== Bos taurus FXR1, RNA-binding protein FXR1 ==

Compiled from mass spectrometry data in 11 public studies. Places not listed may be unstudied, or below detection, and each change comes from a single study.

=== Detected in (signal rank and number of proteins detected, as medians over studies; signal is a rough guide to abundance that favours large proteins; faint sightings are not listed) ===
• MDBK cells — #470 of 3100 (1 study)
• MDBK cells (Bos taurus with Caprine alphaherpesvirus 1) — #490 of 3100 (1 study)
• myoblasts — #610 of 4800 (1 study)
• blastocyst — #700 of 2300 (1 study)
• cumulus cells — #910 of 2100 (1 study)
• endometrial epithelial cells — #950 of 1700 (1 study)
• granulosa cells — #1600 of 4100 (1 study)
• kidney — #2000 of 5200 (1 study)
• arcuate nucleus — #1800 of 4300 (1 study)
• rumen epithelium — #1600 of 3000 (1 study)
• testis — #2100 of 4400 (1 study)
• anterior pituitary — #2500 of 3800 (1 study)